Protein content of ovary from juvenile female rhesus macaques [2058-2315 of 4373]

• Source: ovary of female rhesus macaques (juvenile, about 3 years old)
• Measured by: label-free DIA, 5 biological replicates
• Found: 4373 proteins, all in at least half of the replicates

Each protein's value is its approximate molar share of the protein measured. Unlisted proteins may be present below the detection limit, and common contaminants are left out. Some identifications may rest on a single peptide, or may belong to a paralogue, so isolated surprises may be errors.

2058. EGK_03638 (LIM zinc-binding domain-containing protein) [29 ppm]
2059. ARHGAP18 (Rho GTPase-activating protein 18) [29 ppm]
2060. Mamu-A1 (MHC class I antigen) [29 ppm]
2061. A0A1D5QUE9 [29 ppm]
2062. GRHPR (Glyoxylate reductase/hydroxypyruvate reductase) [29 ppm]
2063. SNRPB2 (Small nuclear ribonucleoprotein polypeptide B2) [29 ppm]
2064. A0A1D5QEX4 [29 ppm]
2065. EGK_13616 (General transcription factor II-I) [28 ppm, found in 4 of 5]
2066. A0A1D5RBQ9 [28 ppm, found in 4 of 5]
2067. NLRP13 (NLR family pyrin domain containing 13) [28 ppm, found in 4 of 5]
2068. AHCTF1 (AT-hook containing transcription factor 1) [28 ppm, found in 4 of 5]
2069. ADAR (Double-stranded RNA-specific adenosine deaminase) [28 ppm]
2070. A0A1D5R805 [28 ppm]
2071. F7H864 [28 ppm]
2072. RBM10 (RNA binding motif protein 10) [28 ppm]
2073. PNPO (Pyridoxine-5'-phosphate oxidase) [28 ppm, found in 4 of 5]
2074. RAD21 (RAD21 cohesin complex component) [28 ppm]
2075. A0A0H4LVB5 (Immunglobulin light chain variable region) [28 ppm, found in 4 of 5]
2076. THEM4 (Acyl-coenzyme A thioesterase THEM4) [28 ppm]
2077. RPA3 (Replication protein A 14 kDa subunit) [28 ppm]
2078. EGK_00637 (Phosphopantothenate--cysteine ligase) [28 ppm]
2079. MYO1B (Unconventional myosin-Ib) [28 ppm]
2080. PGM2L1 (Glucose 1,6-bisphosphate synthase) [28 ppm, found in 4 of 5]
2081. PITHD1 (PITH domain-containing protein 1) [28 ppm]
2082. PGM3 (Phosphoacetylglucosamine mutase) [28 ppm]
2083. AGO2 (Protein argonaute-2) [28 ppm]
2084. FRZB (Secreted frizzled-related protein 3) [28 ppm]
2085. C4B (Complement C4-B preproprotein) [28 ppm]
2086. PLSCR3 (Phospholipid scramblase) [28 ppm]
2087. F7GZB2 [28 ppm]
2088. EGK_10361 (GATA-type domain-containing protein) [28 ppm]
2089. EWSR1 (RNA-binding protein EWS) [28 ppm]
2090. STAM (Signal transducing adapter molecule 1) [28 ppm]
2091. EXPH5 (Exophilin 5) [28 ppm]
2092. USP9X (ubiquitinyl hydrolase 1) [28 ppm]
2093. AP1B1 (AP complex subunit beta) [28 ppm]
2094. REXO2 (Oligoribonuclease, mitochondrial) [28 ppm]
2095. PARP10 (Poly [ADP-ribose] polymerase) [28 ppm]
2096. A0A1D5QXF3 [28 ppm, found in 3 of 5]
2097. CWC15 (Spliceosome-associated protein CWC15 homolog) [28 ppm, found in 3 of 5]
2098. ENPP6 (Glycerophosphocholine cholinephosphodiesterase ENPP6) [28 ppm]
2099. A0A1D5QQY5 [28 ppm, found in 4 of 5]
2100. DPP3 (Dipeptidyl peptidase 3) [28 ppm]
2101. LTF (Lactotransferrin) [28 ppm]
2102. A0A1D5QTZ1 [28 ppm]
2103. C14H11orf98 (Integrator complex subunit 5) [28 ppm]
2104. APPL1 (DCC-interacting protein 13-alpha) [28 ppm]
2105. NFS1 (Cysteine desulfurase) [28 ppm]
2106. F7ESV5 [28 ppm]
2107. SQOR (Sulfide:quinone oxidoreductase, mitochondrial) [28 ppm]
2108. CELF2 (CUGBP Elav-like family member 2) [27 ppm]
2109. INA (Vimentin) [27 ppm]
2110. EGK_01256 (26S proteasome non-ATPase regulatory subunit 4) [27 ppm]
2111. F7EJW4 (NADH dehydrogenase [ubiquinone] iron-sulfur protein 5) [27 ppm, found in 4 of 5]
2112. PPCS (Phosphopantothenate--cysteine ligase) [27 ppm]
2113. A0A1D5RD87 [27 ppm]
2114. F6QXH9 [27 ppm]
2115. CARM1 (Histone-arginine methyltransferase CARM1) [27 ppm]
2116. NAPRT (Nicotinate phosphoribosyltransferase) [27 ppm]
2117. A0A1D5Q7N3 [27 ppm]
2118. A0A1D5QLD7 [27 ppm]
2119. PTER (N-acetyltaurine hydrolase) [27 ppm]
2120. MAP1S (Microtubule-associated protein 1S) [27 ppm]
2121. RTN3 (Reticulon) [27 ppm]
2122. F7FA51 [27 ppm]
2123. NEK7 (NEK6-subfamily protein kinase) [27 ppm]
2124. A0A1D5QG54 [27 ppm]
2125. MRPL17 (Large ribosomal subunit protein bL17m) [27 ppm, found in 4 of 5]
2126. A0A1D5Q761 [27 ppm]
2127. ETHE1 (Persulfide dioxygenase ETHE1, mitochondrial) [27 ppm]
2128. A0A1D5Q8L9 [27 ppm]
2129. CTNNBL1 (Beta-catenin-like protein 1) [27 ppm]
2130. NFIB (Nuclear factor 1) [27 ppm]
2131. F7CSP8 [27 ppm, found in 4 of 5]
2132. PRPF4 (U4/U6 small nuclear ribonucleoprotein Prp4) [27 ppm]
2133. DPP7 (Dipeptidyl peptidase 2) [27 ppm]
2134. FLAD1 (FAD synthase) [27 ppm]
2135. DUSP23 (Dual specificity protein phosphatase 23) [27 ppm]
2136. A0A0H4LJI9 (Immunglobulin light chain variable region) [27 ppm, found in 4 of 5]
2137. GOSR1 (Golgi SNAP receptor complex member 1) [27 ppm]
2138. EGK_02838 (Ig-like domain-containing protein) [27 ppm, found in 4 of 5]
2139. MRE11 (Double-strand break repair protein) [27 ppm]
2140. ETFDH (Electron transfer flavoprotein-ubiquinone oxidoreductase) [27 ppm]
2141. IRF2BP2 (Interferon regulatory factor 2 binding protein 2) [27 ppm]
2142. A0A1D5RD96 [27 ppm]
2143. EGK_00223 (Mannan-binding lectin serine protease 2) [27 ppm]
2144. F6QUD5 [27 ppm]
2145. EGK_14450 (Desmoplakin) [27 ppm]
2146. A0A1D5QY08 [27 ppm]
2147. YY1 (YY1 transcription factor) [27 ppm]
2148. ATXN2L (Ataxin 2 like) [27 ppm]
2149. MCM2 (DNA replication licensing factor MCM2) [27 ppm]
2150. A0A0H4LFQ9 (Immunglobulin light chain variable region) [27 ppm, found in 4 of 5]
2151. AP3M1 (AP-3 complex subunit mu-1) [27 ppm]
2152. NUDT2 (Bis(5'-nucleosyl)-tetraphosphatase [asymmetrical]) [27 ppm]
2153. NPLOC4 (Nuclear protein localization protein 4 homolog) [26 ppm]
2154. A0A1D5RGD0 [26 ppm]
2155. BPGM (Phosphoglycerate mutase) [26 ppm]
2156. SPTA1 (Spectrin alpha chain, erythrocytic 1) [26 ppm]
2157. MFGE8 (Lactadherin isoform a) [26 ppm]
2158. SPART (Spartin) [26 ppm]
2159. A0A1D5RAQ9 [26 ppm]
2160. SNAP91 (Clathrin coat assembly protein AP180) [26 ppm]
2161. PSMD7 (26S proteasome non-ATPase regulatory subunit 7) [26 ppm]
2162. CHD4 (Chromodomain-helicase-DNA-binding protein 4) [26 ppm]
2163. HPCAL1 (Hippocalcin-like protein 1) [26 ppm]
2164. A0A1D5RBF7 [26 ppm, found in 4 of 5]
2165. C9orf86 (Rab-like protein 6) [26 ppm]
2166. ARGLU1 (Arginine and glutamate rich 1) [26 ppm]
2167. STK24 (Serine/threonine-protein kinase 24) [26 ppm]
2168. ATL3 (Atlastin GTPase 3) [26 ppm]
2169. SGTA (Small glutamine-rich tetratricopeptide repeat-containing protein alpha) [26 ppm]
2170. F7ADC4 [26 ppm]
2171. F7HTP1 [26 ppm, found in 4 of 5]
2172. A0A1D5R1I7 [26 ppm]
2173. RARS1 (Arginine--tRNA ligase, cytoplasmic) [26 ppm]
2174. A0A1D5R1P4 [26 ppm]
2175. BRD4 (Bromodomain containing 4) [26 ppm]
2176. SLC25A12 (Calcium-binding mitochondrial carrier protein Aralar1) [26 ppm]
2177. IGFBP5 (Insulin-like growth factor-binding protein 5) [26 ppm]
2178. WIPF1 (WAS/WASL interacting protein family member 1) [26 ppm]
2179. NCK2 (Cytoplasmic protein) [26 ppm]
2180. CLYBL (Citramalyl-CoA lyase, mitochondrial) [26 ppm]
2181. LSM14B (LSM family member 14B) [26 ppm]
2182. PLOD3 (procollagen-lysine 5-dioxygenase) [26 ppm]
2183. EGK_04243 (Sin3 histone deacetylase corepressor complex component SDS3) [26 ppm, found in 3 of 5]
2184. PDCD10 (Programmed cell death 10) [26 ppm]
2185. GMPS (GMP synthase [glutamine-hydrolyzing]) [26 ppm]
2186. AMPD2 (AMP deaminase) [26 ppm]
2187. A0A1D5QNV5 [26 ppm]
2188. TMCO1 (Calcium load-activated calcium channel) [26 ppm]
2189. A0A1D5Q3S8 [26 ppm]
2190. F7AX91 [26 ppm]
2191. ELF2 (E74 like ETS transcription factor 2) [26 ppm, found in 3 of 5]
2192. KDM1A (Lysine-specific histone demethylase) [26 ppm]
2193. EGK_14415 (ATPase WRNIP1) [26 ppm]
2194. ZNF22 (Zinc finger protein 22) [26 ppm]
2195. DCAF7 (DDB1- and CUL4-associated factor 7) [26 ppm]
2196. SPATA20 (Spermatogenesis-associated protein 20) [26 ppm, found in 4 of 5]
2197. SLC25A1 (Tricarboxylate transport protein, mitochondrial) [26 ppm]
2198. ATP1B3 (Sodium/potassium-transporting ATPase subunit beta) [26 ppm]
2199. SHOC2 (Leucine-rich repeat protein SHOC-2) [26 ppm]
2200. POLDIP3 (Polymerase delta-interacting protein 3) [26 ppm]
2201. LCMT1 (Leucine carboxyl methyltransferase 1) [26 ppm, found in 4 of 5]
2202. A0A1D5RA93 [26 ppm]
2203. PSMD13 (26S proteasome non-ATPase regulatory subunit 13) [26 ppm]
2204. YAP1 (Yes1 associated transcriptional regulator) [26 ppm]
2205. GBE1 (1,4-alpha-glucan-branching enzyme) [25 ppm]
2206. A0A1D5Q8Z6 [25 ppm]
2207. EGK_06285 (Mitochondrial carrier homolog 2) [25 ppm]
2208. F7G0R9 [25 ppm]
2209. EGK_20189 (Serine/threonine-protein kinase 32A) [25 ppm, found in 4 of 5]
2210. COPS5 (COP9 signalosome complex subunit 5) [25 ppm]
2211. A0A1D5RGJ9 [25 ppm]
2212. GREB1 (Growth regulating estrogen receptor binding 1) [25 ppm]
2213. F6PTJ8 [25 ppm]
2214. MSRB3 (L-methionine (R)-S-oxide reductase) [25 ppm]
2215. LOC722305 (Ovostatin homolog 2-like) [25 ppm, found in 4 of 5]
2216. ACOT7 (palmitoyl-CoA hydrolase) [25 ppm, found in 3 of 5]
2217. RBPMS (RNA binding protein, mRNA processing factor) [25 ppm]
2218. A0A1D5RAN0 [25 ppm]
2219. NENF (Neudesin) [25 ppm]
2220. SEC23IP (SEC23-interacting protein) [25 ppm]
2221. HDHD5 (Haloacid dehalogenase-like hydrolase domain-containing 5) [25 ppm]
2222. H1-1 (H1.1 linker histone, cluster member) [25 ppm]
2223. MMUT (Methylmalonyl-CoA mutase, mitochondrial) [25 ppm]
2224. TBC1D13 (TBC1 domain family member 13) [25 ppm]
2225. EGK_05886 (7-dehydrocholesterol reductase) [25 ppm]
2226. COL4A5 (Collagen type IV alpha 5 chain) [25 ppm]
2227. F7CYX8 [25 ppm]
2228. TP53BP1 (TP53-binding protein 1) [25 ppm]
2229. PSMC6 (26S proteasome regulatory subunit 10B) [25 ppm]
2230. DBN1 (Drebrin) [25 ppm]
2231. F7CH76 [25 ppm]
2232. EPHB4 (Ephrin type-B receptor 4) [25 ppm]
2233. IAH1 (Isoamyl acetate-hydrolyzing esterase 1 homolog) [25 ppm]
2234. ISLR (Immunoglobulin superfamily containing leucine-rich repeat protein) [25 ppm]
2235. F6QPG9 [25 ppm]
2236. NFIA (Nuclear factor 1) [25 ppm]
2237. A0A1D5QYT5 [25 ppm]
2238. APAF1 (Apoptotic protease-activating factor 1) [25 ppm, found in 4 of 5]
2239. GATAD2B (GATA zinc finger domain containing 2B) [25 ppm, found in 4 of 5]
2240. EGK_14008 (Mitochondrial-processing peptidase subunit beta) [25 ppm]
2241. UAP1 (UDP-N-acetylhexosamine pyrophosphorylase) [25 ppm, found in 3 of 5]
2242. XRN2 (5'-3' exoribonuclease) [25 ppm]
2243. EGK_00996 (RRM domain-containing protein) [25 ppm]
2244. F6SI61 [25 ppm]
2245. MARS1 (Methionine--tRNA ligase, cytoplasmic) [25 ppm]
2246. SSBP3 (Single stranded DNA binding protein 3) [25 ppm]
2247. SLC30A1 (Uncharacterized protein) [25 ppm, found in 3 of 5]
2248. EGK_06790 (DUF1907 domain-containing protein) [25 ppm]
2249. A0A1D5QMZ9 [25 ppm]
2250. XPO7 (Exportin-7) [25 ppm]
2251. LAMTOR3 (Ragulator complex protein LAMTOR3) [25 ppm]
2252. EIF5B (Eukaryotic translation initiation factor 5B) [25 ppm]
2253. G7NA88 [25 ppm, found in 4 of 5]
2254. CUL1 (Cullin 1) [25 ppm]
2255. ZC3H15 (Zinc finger CCCH domain-containing protein 15) [25 ppm]
2256. A0A0H4LDT8 (Immunglobulin light chain variable region) [25 ppm, found in 4 of 5]
2257. A0A1D5Q8E6 [25 ppm]
2258. EGK_17166 (Clathrin light chain) [25 ppm]
2259. SKIC8 (Superkiller complex protein 8) [25 ppm]
2260. TOMM70 (Mitochondrial import receptor subunit TOM70) [25 ppm]
2261. MYO3B (non-specific serine/threonine protein kinase) [25 ppm]
2262. RAE1 (Rae1 protein homolog) [25 ppm]
2263. PSMB3 (Proteasome subunit beta) [25 ppm]
2264. PDK3 (Protein-serine/threonine kinase) [25 ppm]
2265. NUP214 (Nuclear pore complex protein Nup214) [25 ppm]
2266. NDUFB3 (NADH dehydrogenase [ubiquinone] 1 beta subcomplex subunit 3) [25 ppm]
2267. KLKB1 (Plasma kallikrein) [25 ppm]
2268. EOGT (EGF domain-specific O-linked N-acetylglucosamine transferase) [25 ppm]
2269. MTR (Methionine synthase) [24 ppm]
2270. SRP68 (Signal recognition particle subunit SRP68) [24 ppm]
2271. EGK_07119 (Isobutyryl-CoA dehydrogenase, mitochondrial) [24 ppm]
2272. F7GXK2 [24 ppm, found in 4 of 5]
2273. GCHFR (GTP cyclohydrolase 1 feedback regulatory protein) [24 ppm]
2274. KHDRBS3 (KH RNA binding domain containing, signal transduction associated 3) [24 ppm]
2275. PRXL2A (Peroxiredoxin-like 2A) [24 ppm]
2276. F6T360 [24 ppm]
2277. EFHD2 (EF-hand domain family member D2) [24 ppm]
2278. F6SPJ4 [24 ppm]
2279. EIF2B3 (Translation initiation factor eIF2B subunit gamma) [24 ppm]
2280. DYNC1LI2 (Dynein light intermediate chain) [24 ppm]
2281. G3BP2 (Ras GTPase-activating protein-binding protein 2) [24 ppm]
2282. COPS2 (COP9 signalosome complex subunit 2) [24 ppm]
2283. APOM (Apolipoprotein M) [24 ppm]
2284. USP39 (ubiquitinyl hydrolase 1) [24 ppm]
2285. LOC706634 (glutathione transferase) [24 ppm]
2286. NDUFB1 (NADH dehydrogenase [ubiquinone] 1 beta subcomplex subunit 1) [24 ppm]
2287. EPS15L1 (Epidermal growth factor receptor substrate 15-like 1) [24 ppm]
2288. F7HAM1 [24 ppm]
2289. ZADH2 (15-oxoprostaglandin 13-reductase) [24 ppm]
2290. CREBBP (histone acetyltransferase) [24 ppm]
2291. PSMD10 (26S proteasome non-ATPase regulatory subunit 10) [24 ppm]
2292. OXCT1 (Succinyl-CoA:3-ketoacid-coenzyme A transferase) [24 ppm]
2293. A0A1D5Q3T2 [24 ppm]
2294. A0A1D5R499 [24 ppm]
2295. LOC714001 (Histone H2B) [24 ppm]
2296. A0A1D5QTB6 [24 ppm]
2297. LTBP1 (Latent-transforming growth factor beta-binding protein 1) [24 ppm]
2298. VAPB (VAMP associated protein B and C) [24 ppm]
2299. TM9SF2 (Transmembrane 9 superfamily member) [24 ppm]
2300. PSMG4 (Proteasome assembly chaperone 4) [24 ppm]
2301. A0A1D5R951 [24 ppm]
2302. ACBD3 (Golgi resident protein GCP60) [24 ppm]
2303. IDH3B (Isocitrate dehydrogenase [NAD] subunit, mitochondrial) [24 ppm]
2304. GPX4 (Glutathione peroxidase) [24 ppm]
2305. ACAN (Aggrecan core protein) [24 ppm, found in 4 of 5]
2306. POLR1D (DNA-directed RNA polymerases I and III subunit RPAC2) [24 ppm, found in 4 of 5]
2307. PPM1B (Protein phosphatase 1B) [24 ppm]
2308. MTMR9 (Myotubularin-related protein 9) [24 ppm, found in 4 of 5]
2309. NIBAN1 (Niban apoptosis regulator 1) [24 ppm]
2310. A0A1D5QCN4 [24 ppm]
2311. A0A1D5Q4D0 [24 ppm]
2312. STXBP6 (Syntaxin-binding protein 6) [24 ppm]
2313. GPM6B (Glycoprotein M6B) [24 ppm, found in 4 of 5]
2314. GGH (folate gamma-glutamyl hydrolase) [24 ppm]
2315. F6W1N3 [24 ppm]